Cont-RA – RT02589p, Drosophila melanogaster

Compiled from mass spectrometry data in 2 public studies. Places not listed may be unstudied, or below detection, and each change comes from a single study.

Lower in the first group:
salm knockdown vs wild type, in indirect flight muscles of adult Drosophila melanogaster: 1.9× (n=2)

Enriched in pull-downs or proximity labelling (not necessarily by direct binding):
anti-BRP immunoprecipitation vs IgG control, in immunoprecipitates from synaptosome preparations of adult Drosophila melanogaster heads: 11× (n=4)

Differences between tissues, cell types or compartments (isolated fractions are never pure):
jump muscle vs flight muscle, in Drosophila melanogaster: 2.5× lower (n=2)